Title: MSMEG_6284 (cyclopropane-fatty-acyl-phospholipid synthase), Mycolicibacterium smegmatis

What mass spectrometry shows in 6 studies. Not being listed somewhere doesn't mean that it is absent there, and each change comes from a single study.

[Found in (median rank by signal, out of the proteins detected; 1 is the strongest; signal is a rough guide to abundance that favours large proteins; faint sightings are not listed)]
cultured cells [rank 390 of 3200 (6 studies, 110 to 880)]

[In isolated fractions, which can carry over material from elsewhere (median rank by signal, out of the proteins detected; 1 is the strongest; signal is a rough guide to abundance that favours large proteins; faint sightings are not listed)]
cultured cells, ribosomes [rank 760 of 3100 (1 study)]

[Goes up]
heat shock 45 °C for 3 h vs 37 °C, wild type [Mycolicibacterium smegmatis MC2 155 cultures grown in 7H9 medium]: 1.8x (n=3)